== Protein composition of human right ventricular myocardium from non-failing donor hearts [1-263 of 2631] ==

Right ventricular muscle was sampled from human donor hearts without heart failure that were not used for transplantation. They serve as non-failing controls in a study of heart failure with reduced ejection fraction. The tissue was extracted in a mild Triton X-100 buffer and analysed by label-free proteomics.

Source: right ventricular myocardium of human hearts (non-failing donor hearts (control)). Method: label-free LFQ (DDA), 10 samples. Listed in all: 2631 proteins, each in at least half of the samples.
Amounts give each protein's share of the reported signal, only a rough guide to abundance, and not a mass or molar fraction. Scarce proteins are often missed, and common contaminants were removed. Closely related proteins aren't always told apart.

gene,protein_id,protein_name,share (ppm)
MB,P02144,Myoglobin,59000
ATP5F1B,P06576,"ATP synthase F(1) complex subunit beta, mitochondrial",42000
CKM,P06732,Creatine kinase M-type,38000
GAPDH,P04406,Glyceraldehyde-3-phosphate dehydrogenase,27000
ALB,P02768,Albumin,24000
S100A1,P23297,Protein S100-A1,24000
ATP5F1A,P25705,"ATP synthase F(1) complex subunit alpha, mitochondrial",21000
MDH2,P40926,"Malate dehydrogenase, mitochondrial",20000
CKMT2,P17540,"Creatine kinase S-type, mitochondrial",16000
ACTC1,P68032,"Actin, alpha cardiac muscle 1",16000
GOT2,P00505,"Aspartate aminotransferase, mitochondrial",16000
SLC25A4,P12235,ADP/ATP translocase 1,14000
FABP3,P05413,"Fatty acid-binding protein, heart",13000
IDH2,P48735,"Isocitrate dehydrogenase [NADP], mitochondrial",13000
HBA1,P69905,Hemoglobin subunit alpha,10000
ACO2,Q99798,"Aconitate hydratase, mitochondrial",10000
CYCS,P99999,Cytochrome c,9600
CS,O75390,"Citrate synthase, mitochondrial",9300
ACAT1,P24752,"Acetyl-CoA acetyltransferase, mitochondrial",9100
SOD1,P00441,Superoxide dismutase [Cu-Zn],8600
MT-CO2,P00403,Cytochrome c oxidase subunit 2,8100
MDH1,P40925,"Malate dehydrogenase, cytoplasmic",7900
LDHB,P07195,L-lactate dehydrogenase B chain,7800
TPI1,P60174,Triosephosphate isomerase,7300
HBB,P68871,Hemoglobin subunit beta,7200
GOT1,P17174,"Aspartate aminotransferase, cytoplasmic",7100
ATP5F1D,P30049,"ATP synthase F(1) complex subunit delta, mitochondrial",6800
PGAM2,P15259,Phosphoglycerate mutase 2,6100
ACADVL,P49748,"Very long-chain specific acyl-CoA dehydrogenase, mitochondrial",6100
FH,P07954,"Fumarate hydratase, mitochondrial",6000
TPM1,P09493,Tropomyosin alpha-1 chain,5900
ALDOA,P04075,Fructose-bisphosphate aldolase A,5700
PKM,P14618,Pyruvate kinase PKM,5300
AK1,P00568,Adenylate kinase isoenzyme 1,5200
ETFA,P13804,"Electron transfer flavoprotein subunit alpha, mitochondrial",5000
PEBP1,P30086,Phosphatidylethanolamine-binding protein 1,4700
SLC25A3,Q00325,Solute carrier family 25 member 3,4700
HADH,Q16836,"Hydroxyacyl-coenzyme A dehydrogenase, mitochondrial",4600
CRYAB,P02511,Alpha-crystallin B chain,4600
CYC1,P08574,"Cytochrome c1, heme protein, mitochondrial",4500
UQCRC1,P31930,"Cytochrome b-c1 complex subunit 1, mitochondrial",4500
CKB,P12277,Creatine kinase B-type,4400
COX5A,P20674,"Cytochrome c oxidase subunit 5A, mitochondrial",4400
OGDH,Q02218,2-oxoglutarate dehydrogenase complex component E1,4400
PRDX2,P32119,Peroxiredoxin-2,4200
UQCRC2,P22695,"Cytochrome b-c1 complex subunit 2, mitochondrial",4200
DECR1,Q16698,"2,4-dienoyl-CoA reductase [(3E)-enoyl-CoA-producing], mitochondrial",4000
SRL,Q86TD4,Sarcalumenin,3900
DLD,P09622,"Dihydrolipoyl dehydrogenase, mitochondrial",3800
HSPB1,P04792,Heat shock protein beta-1,3800
SOD2,P04179,"Superoxide dismutase [Mn], mitochondrial",3700
ATP5F1C,P36542,"ATP synthase F(1) complex subunit gamma, mitochondrial",3600
GPI,P06744,Glucose-6-phosphate isomerase,3600
IGHG1,P01857,Immunoglobulin heavy constant gamma 1,3500
PGK1,P00558,Phosphoglycerate kinase 1,3500
HADHA,P40939,"Trifunctional enzyme subunit alpha, mitochondrial",3500
SERPINA1,P01009,Alpha-1-antitrypsin,3400
ATP2A2,P16615,Sarcoplasmic/endoplasmic reticulum calcium ATPase 2,3300
ANXA2/ANXA2P2,P07355,Annexin A2,3100
TUBB4B,P68371,Tubulin beta-4B chain,3100
ECHS1,P30084,"Enoyl-CoA hydratase, mitochondrial",3000
COX4I1,P13073,"Cytochrome c oxidase subunit 4 isoform 1, mitochondrial",3000
VDAC1,P21796,Non-selective voltage-gated ion channel VDAC1,2900
SLC25A6,P12236,ADP/ATP translocase 3,2900
ECH1,Q13011,"Delta(3,5)-Delta(2,4)-dienoyl-CoA isomerase, mitochondrial",2900
EEF1A2,Q05639,Elongation factor 1-alpha 2,2900
ACTG1,P63261,"Actin, cytoplasmic 2",2800
NDUFA8,P51970,NADH dehydrogenase [ubiquinone] 1 alpha subcomplex subunit 8,2600
NDUFA9,Q16795,"NADH dehydrogenase [ubiquinone] 1 alpha subcomplex subunit 9, mitochondrial",2500
NDUFS1,P28331,"NADH-ubiquinone oxidoreductase 75 kDa subunit, mitochondrial",2500
HSDL2,Q6YN16,Hydroxysteroid dehydrogenase-like protein 2,2400
CSRP3,P50461,Cysteine and glycine-rich protein 3,2400
PRDX6,P30041,Peroxiredoxin-6,2400
TF,P02787,Serotransferrin,2300
CTSD,P07339,Cathepsin D,2300
GSTP1,P09211,Glutathione S-transferase P,2200
DLAT,P10515,"Dihydrolipoyllysine-residue acetyltransferase component of pyruvate dehydrogenase complex, mitochondrial",2200
ACOT1,Q86TX2,Acyl-coenzyme A thioesterase 1,2200
TNNT2,P45379,"Troponin T, cardiac muscle",2200
UQCRFS1/UQCRFS1P1,P47985,"Cytochrome b-c1 complex subunit Rieske, mitochondrial",2100
ETFB,P38117,Electron transfer flavoprotein subunit beta,2100
NDUFA10,O95299,"NADH dehydrogenase [ubiquinone] 1 alpha subcomplex subunit 10, mitochondrial",2000
CASQ2,O14958,Calsequestrin-2,2000
HADHB,P55084,"Trifunctional enzyme subunit beta, mitochondrial",1900
ALDOC,P09972,Fructose-bisphosphate aldolase C,1900
LDHA,P00338,L-lactate dehydrogenase A chain,1900
HSPD1,P10809,"60 kDa heat shock protein, mitochondrial",1900
GATD3,P0DPI2,"Glutamine amidotransferase-like class 1 domain-containing protein 3, mitochondrial",1900
SLC25A12,O75746,"Electrogenic aspartate/glutamate antiporter SLC25A12, mitochondrial",1800
CFL1,P23528,Cofilin-1,1800
PHB1,P35232,Prohibitin 1,1800
ENO1,P06733,Alpha-enolase,1800
ORM1,P02763,Alpha-1-acid glycoprotein 1,1800
VDAC2,P45880,Non-selective voltage-gated ion channel VDAC2,1700
ATP5MF,P56134,"ATP synthase F(0) complex subunit f, mitochondrial",1700
ATP5PD,O75947,"ATP synthase peripheral stalk subunit d, mitochondrial",1700
ATP5PB,P24539,"ATP synthase peripheral stalk subunit b, mitochondrial",1600
CYB5R3,P00387,NADH-cytochrome b5 reductase 3,1600
ANXA6,P08133,Annexin A6,1600
IGKC,P01834,Immunoglobulin kappa constant,1600
PRDX5,P30044,"Peroxiredoxin-5, mitochondrial",1600
COX7A1,P24310,"Cytochrome c oxidase subunit 7A1, mitochondrial",1600
NNT,Q13423,"NAD(P) transhydrogenase, mitochondrial",1600
CILP,O75339,Cartilage intermediate layer protein 1,1600
NDUFV1,P49821,"NADH dehydrogenase [ubiquinone] flavoprotein 1, mitochondrial",1600
HSPB6,O14558,Heat shock protein beta-6,1600
ANXA5,P08758,Annexin A5,1500
ACAA2,P42765,"3-ketoacyl-CoA thiolase, mitochondrial",1500
IDH3A,P50213,"Isocitrate dehydrogenase [NAD] subunit alpha, mitochondrial",1500
ATP5PO,P48047,"ATP synthase peripheral stalk subunit OSCP, mitochondrial",1500
HSPA8,P11142,Heat shock cognate 71 kDa protein,1500
IGLL5/IGLC1,P0DOX8,Immunoglobulin lambda-1 light chain,1500
SLC25A11,Q02978,Mitochondrial 2-oxoglutarate/malate carrier protein,1500
VCP,P55072,Transitional endoplasmic reticulum ATPase,1500
SDHA,P31040,"Succinate dehydrogenase [ubiquinone] flavoprotein subunit, mitochondrial",1500
CD36,P16671,Platelet glycoprotein 4,1400
PDHA1,P08559,"Pyruvate dehydrogenase E1 component subunit alpha, somatic form, mitochondrial",1400
LDB3,O75112,LIM domain-binding protein 3,1400
TNNC1,P63316,"Troponin C, slow skeletal and cardiac muscles",1400
ACADM,P11310,"Medium-chain specific acyl-CoA dehydrogenase, mitochondrial",1400
YWHAE,P62258,14-3-3 protein epsilon,1400
CYB5R1,Q9UHQ9,NADH-cytochrome b5 reductase 1,1400
PRDX1,Q06830,Peroxiredoxin-1,1400
NDUFS2,O75306,"NADH dehydrogenase [ubiquinone] iron-sulfur protein 2, mitochondrial",1400
ETFDH,Q16134,"Electron transfer flavoprotein-ubiquinone oxidoreductase, mitochondrial",1400
PPIA,P62937,Peptidyl-prolyl cis-trans isomerase A,1400
NDUFA13,Q9P0J0,NADH dehydrogenase [ubiquinone] 1 alpha subcomplex subunit 13,1300
AKR1B1,P15121,Aldo-keto reductase family 1 member B1,1300
NDUFA5,Q16718,NADH dehydrogenase [ubiquinone] 1 alpha subcomplex subunit 5,1300
DPYSL2,Q16555,Dihydropyrimidinase-related protein 2,1300
TNNI3,P19429,"Troponin I, cardiac muscle",1300
ATP5MG,O75964,"ATP synthase F(0) complex subunit g, mitochondrial",1300
PYGB,P11216,"Glycogen phosphorylase, brain form",1300
HSP90AA1,P07900,Heat shock protein HSP 90-alpha,1300
PDHB,P11177,"Pyruvate dehydrogenase E1 component subunit beta, mitochondrial",1200
SERPINA3,P01011,Alpha-1-antichymotrypsin,1200
ALDH2,P05091,"Aldehyde dehydrogenase, mitochondrial",1200
HSPA9,P38646,"Stress-70 protein, mitochondrial",1200
IGHA1,P01876,Immunoglobulin heavy constant alpha 1,1200
DIABLO,Q9NR28,Diablo IAP-binding mitochondrial protein,1200
GDI2,P50395,Rab GDP dissociation inhibitor beta,1200
PYGM,P11217,"Glycogen phosphorylase, muscle form",1200
HSPA1B/HSPA1A,P0DMV9,Heat shock 70 kDa protein 1B,1100
ADH1C,P00326,Alcohol dehydrogenase 1C,1100
TUBA1A,Q71U36,Tubulin alpha-1A chain,1100
CRYM,Q14894,Ketimine reductase mu-crystallin,1100
NDUFS3,O75489,"NADH dehydrogenase [ubiquinone] iron-sulfur protein 3, mitochondrial",1100
MPC2,O95563,Mitochondrial pyruvate carrier 2,1000
AIFM1,O95831,"Apoptosis-inducing factor 1, mitochondrial",1000
ACSL1,P33121,Long-chain-fatty-acid--CoA ligase 1,1000
ACOT2,P49753,"Acyl-coenzyme A thioesterase 2, mitochondrial",990
PHB2,Q99623,Prohibitin-2,990
APOA1,P02647,Apolipoprotein A-I,980
PARK7,Q99497,Parkinson disease protein 7,980
VDAC3,Q9Y277,Non-selective voltage-gated ion channel VDAC3,970
TUBA1B,P68363,Tubulin alpha-1B chain,970
OXCT1,P55809,"Succinyl-CoA:3-ketoacid coenzyme A transferase 1, mitochondrial",960
DCAF8,Q5TAQ9,DDB1- and CUL4-associated factor 8,960
ENO3,P13929,Beta-enolase,960
SDHB,P21912,"Succinate dehydrogenase [ubiquinone] iron-sulfur subunit, mitochondrial",940
SELENBP1,Q13228,Methanethiol oxidase,940
MYL3,P08590,Myosin light chain 3,940
IGHG2,P01859,Immunoglobulin heavy constant gamma 2,930
ESD,P10768,S-formylglutathione hydrolase,910
ASAH1,Q13510,Acid ceramidase,900
NDUFAB1,O14561,"Acyl carrier protein, mitochondrial",900
GRHPR,Q9UBQ7,Glyoxylate reductase/hydroxypyruvate reductase,900
LGALS1,P09382,Galectin-1,890
NDUFA4,O00483,Cytochrome c oxidase subunit NDUFA4,890
NDUFB10,O96000,NADH dehydrogenase [ubiquinone] 1 beta subcomplex subunit 10,870
HP,P00738,Haptoglobin,870
PGAM1,P18669,Phosphoglycerate mutase 1,870
PDLIM5,Q96HC4,PDZ and LIM domain protein 5,860
NDUFV2,P19404,"NADH dehydrogenase [ubiquinone] flavoprotein 2, mitochondrial",860
SUCLA2,Q9P2R7,"Succinate--CoA ligase [ADP-forming] subunit beta, mitochondrial",850
TUFM,P49411,"Elongation factor Tu, mitochondrial",840
UQCR10,Q9UDW1,Cytochrome b-c1 complex subunit 9,840
P0DOX7,P0DOX7,Immunoglobulin kappa light chain,830
NUTF2,P61970,Nuclear transport factor 2,830
ECI1,P42126,"Enoyl-CoA delta isomerase 1, mitochondrial",830
FHL1,Q13642,Four and a half LIM domains protein 1,820
PGM1,P36871,Phosphoglucomutase-1,820
EEF2,P13639,Elongation factor 2,810
SUCLG1,P53597,"Succinate--CoA ligase [ADP/GDP-forming] subunit alpha, mitochondrial",800
MYH7,P12883,Myosin-7,790
UGP2,Q16851,UTP--glucose-1-phosphate uridylyltransferase,790
HK1,P19367,Hexokinase-1,790
PFKM,P08237,"ATP-dependent 6-phosphofructokinase, muscle type",780
ATP5MK,Q96IX5,"ATP synthase F(0) complex subunit k, mitochondrial",780
NDUFS4,O43181,"NADH dehydrogenase [ubiquinone] iron-sulfur protein 4, mitochondrial",770
CRIP2,P52943,Cysteine-rich protein 2,770
COX5B,P10606,"Cytochrome c oxidase subunit 5B, mitochondrial",770
TPP1,O14773,Tripeptidyl-peptidase 1,770
CDH13,P55290,Cadherin-13,760
ME2,P23368,"NAD-dependent malic enzyme, mitochondrial",760
TXN,P10599,Thioredoxin,750
NDUFB9,Q9Y6M9,NADH dehydrogenase [ubiquinone] 1 beta subcomplex subunit 9,750
DLST,P36957,"Dihydrolipoyllysine-residue succinyltransferase component of 2-oxoglutarate dehydrogenase complex, mitochondrial",750
COX6C,P09669,Cytochrome c oxidase subunit 6C,750
CFL2,Q9Y281,Cofilin-2,730
ADH1B,P00325,All-trans-retinol dehydrogenase [NAD(+)] ADH1B,730
F13A1,P00488,Coagulation factor XIII A chain,730
NDUFS8,O00217,"NADH dehydrogenase [ubiquinone] iron-sulfur protein 8, mitochondrial",720
COX7A2,P14406,"Cytochrome c oxidase subunit 7A2, mitochondrial",710
ANXA1,P04083,Annexin A1,710
CALM3/CALM2/CALM1,P0DP25,Calmodulin-3,700
RAP1A,P62834,Ras-related protein Rap-1A,700
MAOB,P27338,Amine oxidase [flavin-containing] B,690
BCAT2,O15382,"Branched-chain-amino-acid aminotransferase, mitochondrial",690
HINT1,P49773,Adenosine 5'-monophosphoramidase HINT1,690
BLVRB,P30043,Flavin reductase (NADPH),670
GPD1L,Q8N335,Glycerol-3-phosphate dehydrogenase 1-like protein,660
CRYZ,Q08257,Quinone oxidoreductase,660
MGST3,O14880,"Glutathione S-transferase 3, mitochondrial",660
HINT2,Q9BX68,Adenosine 5'-monophosphoramidase HINT2,650
EHD2,Q9NZN4,EH domain-containing protein 2,650
PPP2R1A,P30153,Serine/threonine-protein phosphatase 2A 65 kDa regulatory subunit A alpha isoform,640
MYBPC3,Q14896,"Myosin-binding protein C, cardiac-type",640
NDRG2,Q9UN36,Protein NDRG2,640
SUCLG2,Q96I99,"Succinate--CoA ligase [GDP-forming] subunit beta, mitochondrial",640
CPT1B,Q92523,"Carnitine O-palmitoyltransferase 1, muscle isoform",630
HSPB7,Q9UBY9,Heat shock protein beta-7,630
FTH1,P02794,Ferritin heavy chain,630
IMMT,Q16891,MICOS complex subunit MIC60,630
HIBADH,P31937,"3-hydroxyisobutyrate dehydrogenase, mitochondrial",620
COQ9,O75208,"Ubiquinone biosynthesis protein COQ9, mitochondrial",620
IVD,P26440,"Isovaleryl-CoA dehydrogenase, mitochondrial",620
HSPA5,P11021,Endoplasmic reticulum chaperone BiP,620
C1QBP,Q07021,"Complement component 1 Q subcomponent-binding protein, mitochondrial",610
PFN1,P07737,Profilin-1,610
RNH1,P13489,Ribonuclease inhibitor,610
HSPE1,P61604,"10 kDa heat shock protein, mitochondrial",610
TGM2,P21980,Protein-glutamine gamma-glutamyltransferase 2,600
MT-CO1,P00395,Cytochrome c oxidase subunit 1,600
PSMB6,P28072,Proteasome subunit beta type-6,590
HRC,P23327,Sarcoplasmic reticulum histidine-rich calcium-binding protein,590
MACROD1,Q9BQ69,ADP-ribose glycohydrolase MACROD1,590
YWHAZ,P63104,14-3-3 protein zeta/delta,590
AGL,P35573,Glycogen debranching enzyme,590
ADH5,P11766,Alcohol dehydrogenase class-3,580
ACADS,P16219,"Short-chain specific acyl-CoA dehydrogenase, mitochondrial",580
UQCRH,P07919,"Cytochrome b-c1 complex subunit 6, mitochondrial",570
AK2,P54819,"Adenylate kinase 2, mitochondrial",570
NDUFB5,O43674,"NADH dehydrogenase [ubiquinone] 1 beta subcomplex subunit 5, mitochondrial",570
FABP4,P15090,"Fatty acid-binding protein, adipocyte",560
IDH3G,P51553,"Isocitrate dehydrogenase [NAD] subunit gamma, mitochondrial",560
LUM,P51884,Lumican,550
ECI2,O75521,Enoyl-CoA delta isomerase 2,550
PTGES2,Q9H7Z7,Prostaglandin E synthase 2,550
NDUFS6,O75380,"NADH dehydrogenase [ubiquinone] iron-sulfur protein 6, mitochondrial",540
WARS1,P23381,"Tryptophan--tRNA ligase, cytoplasmic",530
C3,P01024,Complement C3,530
IGHG3,P01860,Immunoglobulin heavy constant gamma 3,520
ALDH6A1,Q02252,"Methylmalonate-semialdehyde/malonate-semialdehyde dehydrogenase [acylating], mitochondrial",520
SLC8A1,P32418,Sodium/calcium exchanger 1,520
TTR,P02766,Transthyretin,520
ATP1A3,P13637,Sodium/potassium-transporting ATPase subunit alpha-3,520
AK4,P27144,"Adenylate kinase 4, mitochondrial",510
HPX,P02790,Hemopexin,510
FLNC,Q14315,Filamin-C,500
NDUFA12,Q9UI09,NADH dehydrogenase [ubiquinone] 1 alpha subcomplex subunit 12,490
ADPRHL1,Q8NDY3,Inactive ADP-ribosyltransferase ARH2,490
TPM3,P06753,Tropomyosin alpha-3 chain,490

Myoglobin, creatine kinase M-type and ATP synthase subunits lead the list, followed by glycolytic and mitochondrial enzymes, which reflects the oxidative metabolism of heart muscle. Albumin and hemoglobin chains rank high because of blood in the tissue.